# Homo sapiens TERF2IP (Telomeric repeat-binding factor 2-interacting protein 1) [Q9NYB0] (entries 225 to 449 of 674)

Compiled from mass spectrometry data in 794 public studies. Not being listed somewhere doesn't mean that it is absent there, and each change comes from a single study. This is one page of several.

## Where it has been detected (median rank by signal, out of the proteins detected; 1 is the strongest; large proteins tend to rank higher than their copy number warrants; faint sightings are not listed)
• UT-7 cells | rank 2300 of 5900 (1 study)
• NLF cells | rank 1800 of 3600 (1 study)
• Hep3B2.1-7 cells | rank 2500 of 6600 (1 study)
• 293T cells (Homo sapiens with Severe acute respiratory syndrome coronavirus 2) | rank 2700 of 7600 (1 study)
• U937 cells | rank 2200 of 5400 (6 studies, 1800 to 2500)
• LUHMES cells | rank 2100 of 4700 (2 studies, 1800 to 2400)
• THP-1 cells | rank 2200 of 5100 (15 studies, middle half 1900 to 2400)
• H1792 cells | rank 1700 of 2900 (1 study)
• Expi293F cells | rank 1800 of 3400 (1 study)
• LS174T cells | rank 2400 of 6000 (1 study)
• BeWo b30 cells | rank 2000 of 4000 (1 study)
• neural stem cell spheroids | rank 1600 of 2600 (1 study)
• LGG275 astrocytoma cells | rank 2300 of 5300 (1 study)
• U251 cells | rank 2300 of 5400 (3 studies, 2000 to 3600)
• Huh7 cells (Homo sapiens with Severe acute respiratory syndrome coronavirus 2) | rank 2700 of 7600 (1 study)
• MCF-7 cells | rank 2300 of 5400 (23 studies, middle half 1800 to 3000)
• SK-N-BE(2)-C cells | rank 2100 of 4700 (1 study)
• Flp-In 293 cells | rank 2700 of 7700 (1 study)
• EOL-1 cells | rank 2400 of 5900 (1 study)
• 293T cells | rank 2700 of 7600 (1 study)
• MOLM-13 cells | rank 2700 of 7600 (2 studies, 2300 to 3200)
• pancreatic cancer cell lines | rank 1900 of 3500 (1 study)
• U-87 MG cells | rank 2800 of 7900 (2 studies, 1900 to 3800)
• brainstem organoids | rank 1700 of 3000 (1 study)
• embryoid bodies | rank 2700 of 7200 (1 study)
• TIG-3 cells | rank 2600 of 6700 (1 study)
• SU-DIPGXIII cells | rank 1600 of 2600 (1 study)
• SK-MEL-28 cells | rank 3400 of 11000 (1 study)
• SW480 and SW620 cells | rank 2000 of 3700 (1 study)
• A549-ACE2 cells | rank 2400 of 5700 (3 studies, 1900 to 3400)
• differentiated neural progenitor cells | rank 2500 of 5900 (1 study)
• SNU-C5 cells (Homo sapiens with Escherichia coli) | rank 3100 of 9100 (1 study)
• Ishikawa cells | rank 2400 of 5400 (2 studies, 2200 to 2600)
• colorectal cancer organoid cells | rank 2200 of 4700 (2 studies, 2000 to 2500)
• AsPC-1 cells | rank 2400 of 5300 (2 studies, 2100 to 2700)
• osteosarcoma cells | rank 2800 of 7100 (1 study)
• LPS141 cells | rank 2700 of 6600 (1 study)
• SUM159PT cells | rank 2600 of 6400 (3 studies, 2200 to 3700)
• fibroblasts (Homo sapiens with Murine respirovirus) | rank 2800 of 7300 (1 study)
• CD8+ T cell clones | rank 1800 of 2800 (1 study)
• U2OS cells | rank 2700 of 6600 (13 studies, middle half 2100 to 3100)
• colon organoids | rank 2900 of 7500 (1 study)
• lentoid bodies | rank 3100 of 8700 (1 study)
• vertebra bone marrow | rank 2500 of 5400 (1 study)
• COR-L24 cells | rank 3100 of 8500 (1 study)
• neutrophils | rank 2400 of 5000 (1 study)
• prefrontal cortex | rank 3100 of 8500 (1 study)
• GAMG cells | rank 2900 of 7400 (1 study)
• prostate tumor orthograft (Homo sapiens with Mus musculus) | rank 1700 of 2700 (1 study)
• iPSC-derived neurons | rank 2800 of 6900 (5 studies, 1800 to 3300)
• entorhinal cortex | rank 2400 of 4800 (1 study)
• PC-3 cells | rank 2800 of 6900 (7 studies, 2500 to 4900)
• Huh-7 Lunet cells | rank 1800 of 2700 (1 study)
• NCI-H838 cells | rank 1900 of 3100 (1 study)
• H1975 cells | rank 1900 of 3000 (1 study)
• cerebral cortex | rank 2500 of 5500 (4 studies, 2300 to 2700)
• NB1 cells | rank 3100 of 8300 (2 studies, 2600 to 3600)
• ventricular zone | rank 1700 of 2600 (1 study)
• dermal microvascular endothelial cells | rank 2800 of 6700 (2 studies)
• A549-ACE2 cells (Homo sapiens with Severe acute respiratory syndrome coronavirus 2) | rank 2600 of 5700 (3 studies, 2100 to 3800)
• HUVEC-CS cells | rank 2700 of 5900 (1 study)
• Patu-T cells | rank 1800 of 2800 (1 study)
• SW480 cells | rank 2900 of 6900 (7 studies, 1900 to 3300)
• HPAC cells | rank 2700 of 6100 (1 study)
• BT-20 cells | rank 3100 of 8100 (1 study)
• HT-1080 cells | rank 3200 of 8500 (2 studies, 2500 to 3900)
• hippocampus | rank 2300 of 4200 (3 studies, 2200 to 2900)
• OE33 cells | rank 2600 of 5500 (1 study)
• SNU-C5 cells | rank 3100 of 8000 (1 study)
• C-28/I2 cells | rank 2200 of 3800 (1 study)
• anterior lens capsule | rank 2600 of 5500 (1 study)
• PNT1A cells | rank 2600 of 5300 (1 study)
• T47D cells | rank 2400 of 4800 (5 studies, 1100 to 3800)
• 1BR3-hTERT cells | rank 3100 of 7400 (1 study)
• LNCaP cells | rank 2800 of 6100 (6 studies, 1100 to 4100)
• MO3.13 cells | rank 2000 of 3200 (1 study)
• 92-1 cells | rank 1900 of 2900 (1 study)
• giant cell tumor of bone cells | rank 3000 of 7000 (1 study)
• frontal lobe | rank 1900 of 3000 (1 study)
• olfactory bulb | rank 1900 of 2700 (1 study)
• HAP1 cells | rank 3000 of 7100 (11 studies, middle half 2700 to 3300)
• myocardium | rank 2800 of 6000 (1 study)
• umbilical vein endothelial cells | rank 2900 of 6500 (1 study)
• fibroblasts | rank 3000 of 7000 (4 studies, 2700 to 3200)
• A-498 cells | rank 3100 of 7400 (1 study)
• MEG-01 cells | rank 3100 of 7300 (2 studies, 3000 to 3200)
• U1 cells (Homo sapiens with Human immunodeficiency virus 1) | rank 2900 of 6400 (1 study)
• brain | rank 2700 of 5700 (2 studies, 2700 to 2800)
• midbrain organoids | rank 2400 of 4400 (2 studies, 650 to 4200)
• A549 cells (Homo sapiens with Severe acute respiratory syndrome coronavirus 2) | rank 2700 of 5500 (2 studies, 2500 to 2900)
• pancreatic cancer cells | rank 3100 of 7000 (2 studies, 2600 to 3500)
• BxPC-3 cells | rank 2100 of 3400 (2 studies, 2000 to 2200)
• SK-BR-3 cells | rank 2400 of 4500 (2 studies, 1600 to 3300)
• NCI-H2030 cells | rank 2700 of 5600 (2 studies, 2100 to 3400)
• A549 cells (Homo sapiens with Influenza A virus) | rank 3400 of 8600 (3 studies, 2600 to 4800)
• lung tumor | rank 3000 of 6600 (3 studies, 2400 to 3300)
• OCI cells | rank 2000 of 2900 (1 study)
• Huh7 xenograft tumor (Homo sapiens with Mus musculus) | rank 2400 of 4400 (1 study)
• DKFZ-BT40 cells | rank 2800 of 5600 (1 study)
• colon goblet cells | rank 3000 of 6800 (1 study)
• hTERT RPE-1 cells | rank 3300 of 7800 (2 studies, 2600 to 3900)
• HEK293 Flp-In cells | rank 3400 of 8400 (1 study)
• low-density neutrophils | rank 2100 of 3100 (1 study)
• SK-N-SH cells | rank 2100 of 3300 (1 study)
• Ewing sarcoma xenograft tumors (Homo sapiens with Mus musculus) | rank 2800 of 5600 (1 study)
• A549 cells | rank 3100 of 7100 (20 studies, middle half 2700 to 3600)
• ARPE-19 cells | rank 3400 of 8300 (1 study)
• OVCAR-8 cells | rank 3000 of 6300 (2 studies, 2500 to 3500)
• MEL202 R625G-DEG cells | rank 3300 of 7900 (1 study)
• mammary epithelial and breast cancer cell lines | rank 2500 of 4300 (1 study)
• THP-1 cells (Homo sapiens with Semliki Forest virus) | rank 2600 of 4900 (1 study)
• MDA-MB-231 cells | rank 2900 of 5800 (16 studies, middle half 2000 to 3300)
• iPSC-derived microglia | rank 3000 of 6500 (1 study)
• ME-1 cells | rank 2900 of 5800 (1 study)
• HT-29 cells | rank 3600 of 9100 (3 studies, 3600 to 6200)
• HepG2 cells | rank 3000 of 6400 (18 studies, middle half 2300 to 3500)
• Mono-Mac-6 cells | rank 2900 of 6000 (1 study)
• THP-1 macrophages | rank 2700 of 4900 (7 studies, 1200 to 3500)
• MUTZ-3 cells | rank 2500 of 4200 (1 study)
• metastatic pancreatic ductal adenocarcinoma tumor | rank 3200 of 7000 (1 study)
• SW1463 cells | rank 3500 of 8600 (1 study)
• SW1990 cells | rank 3200 of 7000 (1 study)
• perirhinal cortex | rank 2700 of 4900 (1 study)
• Purkinje cells | rank 2200 of 3400 (1 study)
• OV81.2 cells | rank 3300 of 7200 (1 study)
• parietal cortex | rank 2300 of 3700 (1 study)
• pelvis | rank 2800 of 5400 (1 study)
• AC16 cells (Homo sapiens with Severe acute respiratory syndrome coronavirus 2) | rank 2600 of 4400 (1 study)
• MCF7 and T47D cells | rank 3300 of 7400 (1 study)
• choroid plexus organoids | rank 3100 of 6300 (1 study)
• articular chondrocytes | rank 3300 of 7200 (1 study)
• skin tumor | rank 3100 of 6500 (1 study)
• SW48 cells | rank 2300 of 3400 (1 study)
• granulosa cells | rank 2800 of 5200 (2 studies, 2300 to 3300)
• NT2-D1 cells | rank 2700 of 4800 (1 study)
• diffuse intrinsic pontine glioma cells | rank 2300 of 3300 (1 study)
• EA.hy926 cells | rank 3500 of 7900 (2 studies, 3000 to 4000)
• 143B cells | rank 2600 of 4500 (1 study)
• colon mucosa | rank 2600 of 4200 (1 study)
• paraganglioma | rank 2300 of 3500 (1 study)
• PANC-1 cells | rank 3500 of 7800 (3 studies, 3500 to 4500)
• iPSC-derived astrocytes (Homo sapiens with JC polyomavirus) | rank 3500 of 7600 (1 study)
• pleura | rank 3000 of 5500 (1 study)
• exocrine pancreas | rank 3300 of 6700 (1 study)
• HepAD38 cells | rank 2700 of 4400 (1 study)
• DLD-1 cells | rank 3800 of 8900 (3 studies, 3200 to 4200)
• VCaP cells | rank 3400 of 7100 (1 study)
• neuroblastoma cells | rank 2500 of 3800 (1 study)
• hippocampal graft (Homo sapiens with Mus musculus) | rank 3500 of 7600 (1 study)
• DAOY cells | rank 3400 of 7000 (1 study)
• embryonic stem cells | rank 3500 of 7200 (5 studies, 2400 to 3800)
• blood neutrophils | rank 2700 of 4300 (3 studies, 2600 to 2800)
• bone marrow mesenchymal stem cells | rank 3100 of 5500 (2 studies, 2700 to 3400)
• dental pulp stem cells | rank 2700 of 4400 (1 study)
• A549 cells (Homo sapiens with Human adenovirus C serotype 5) | rank 3100 of 5600 (1 study)
• urinary bladder | rank 2800 of 4600 (1 study)
• H1299 cells | rank 3600 of 7300 (3 studies, 2400 to 3600)
• UM-UC-3 cells | rank 3000 of 5200 (1 study)
• HFF-1 cells (Homo sapiens with Human betaherpesvirus 5) | rank 3000 of 5100 (1 study)
• lung adenocarcinoma cells | rank 3500 of 7100 (2 studies, 1700 to 5400)
• KM12 cells | rank 3400 of 6700 (1 study)
• osteoblasts | rank 3500 of 7100 (1 study)
• skin fibroblasts | rank 3200 of 5700 (3 studies, 2700 to 3900)
• CA1 region of hippocampus | rank 3100 of 5300 (1 study)
• kidney tubules | rank 3000 of 5000 (1 study)
• pancreatic duct-like organoids | rank 3000 of 5000 (2 studies, 2500 to 3500)
• GP2d cells | rank 3300 of 6200 (1 study)
• gastric cancer cell lines | rank 3700 of 7500 (1 study)
• foreskin fibroblasts | rank 3600 of 7200 (1 study)
• ovarian tumor | rank 3700 of 7300 (3 studies, 3400 to 4400)
• OVCAR-3 cells | rank 4000 of 8700 (2 studies, 3700 to 4200)
• pericytes (Homo sapiens with Severe acute respiratory syndrome coronavirus 2) | rank 3400 of 6500 (1 study)
• mesenchymal stem cells | rank 3700 of 7500 (1 study)
• hESC-derived organoids | rank 3600 of 7200 (1 study)
• colon | rank 3000 of 4800 (3 studies, 2400 to 4600)
• endothelial colony forming cells | rank 3900 of 8300 (1 study)
• liver | rank 3700 of 7500 (2 studies, 3500 to 3900)
• KM12SM cells | rank 3500 of 6700 (1 study)
• MFM223 and MDA-MB-231 cells | rank 3600 of 6900 (1 study)
• T24 cells | rank 3300 of 5700 (3 studies, 800 to 3800)
• D283 Med cells | rank 4300 of 9600 (1 study)
• luminal progenitor cells | rank 3300 of 5800 (1 study)
• iPSC-derived cardiac cells | rank 3600 of 6800 (1 study)
• WM239A cells | rank 3700 of 7200 (1 study)
• hepatocytes | rank 3200 of 5200 (1 study)
• MM6 cells | rank 3400 of 5900 (1 study)
• HFF-1 cells | rank 3700 of 7200 (2 studies, 3100 to 4400)
• HSMM-C3 cells | rank 2800 of 4100 (1 study)
• pericytes (Homo sapiens with Human immunodeficiency virus 1 with Severe acute respiratory syndrome coronavirus 2) | rank 3600 of 6500 (1 study)
• HMC3 cells | rank 4000 of 8100 (2 studies, 3900 to 4100)
• tumor | rank 3500 of 6200 (1 study)
• substantia nigra | rank 3200 of 5000 (2 studies, 3000 to 3300)
• HUVEC | rank 3900 of 7500 (4 studies, 3600 to 4700)
• K029A cells | rank 3700 of 6600 (1 study)
• H441 cells | rank 4000 of 7700 (2 studies, 3800 to 4200)
• temporal cortex | rank 3100 of 4800 (2 studies, 2600 to 3600)
• LNCaP AI cells | rank 3700 of 6700 (1 study)
• skull | rank 3200 of 5100 (1 study)
• left ventricle | rank 3700 of 6700 (2 studies, 3500 to 4000)
• RCC4 cells | rank 3600 of 6300 (1 study)
• low-grade serous ovarian carcinoma cell lines | rank 3400 of 5500 (1 study)
• induced pluripotent stem cells | rank 4000 of 7800 (11 studies, middle half 3400 to 4800)
• blastocyst | rank 3500 of 5800 (1 study)
• microglia | rank 3900 of 7200 (1 study)
• EGI-1 cells | rank 3500 of 5800 (1 study)
• transplanted colon organoids | rank 3100 of 4700 (1 study)
• BEAS-2B cells | rank 3300 of 5100 (2 studies, 1600 to 5000)
• Calu-3 cells | rank 4000 of 7400 (2 studies, 3900 to 4100)
• N/TERT-1 keratinocytes | rank 3900 of 6900 (1 study)
• Ewing sarcoma cells | rank 4000 of 7300 (1 study)
• dermal fibroblasts | rank 3600 of 5900 (1 study)
• BJ-5ta cells | rank 3700 of 6400 (1 study)
• pancreatic tumor | rank 4300 of 8200 (2 studies, 4200 to 4400)
• astrocytes (Homo sapiens with Human immunodeficiency virus 1 with Severe acute respiratory syndrome coronavirus 2) | rank 3500 of 5600 (1 study)
• NCI-H1568 cells | rank 4000 of 7200 (1 study)
• pluripotent stem cells | rank 3600 of 5600 (1 study)
• jejunal mucosa | rank 3800 of 6400 (1 study)
• germinal vesicle oocytes | rank 3700 of 6000 (1 study)
• iPSC-derived endothelial cells | rank 3900 of 6700 (1 study)
• DU145 cells | rank 3700 of 6000 (1 study)
• Caco-2 cells (Homo sapiens with Severe acute respiratory syndrome coronavirus 2) | rank 3800 of 6300 (2 studies, 3100 to 4500)
• pancreas | rank 3800 of 6300 (2 studies, 3300 to 4400)
• DKFZ-BT66 cells | rank 3700 of 5700 (1 study)
• skeletal muscle | rank 3400 of 5100 (1 study)
• MCF10A cells | rank 4100 of 7300 (4 studies, 3200 to 4500)